== rpl27 – Large ribosomal subunit protein bL27c, Phaeodactylum tricornutum ==

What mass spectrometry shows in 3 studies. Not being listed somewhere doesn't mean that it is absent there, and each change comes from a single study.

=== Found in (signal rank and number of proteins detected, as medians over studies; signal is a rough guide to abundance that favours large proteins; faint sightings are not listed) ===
- cultured cells  no. 660 of 3800 (3 studies, 640 to 1600)
- cultured cells (Phaeodactylum tricornutum with Marinobacter sp.)  no. 1600 of 4300 (1 study)
- cultured cells (Phaeodactylum tricornutum with Rhodophyticola sp.)  no. 1700 of 4600 (1 study)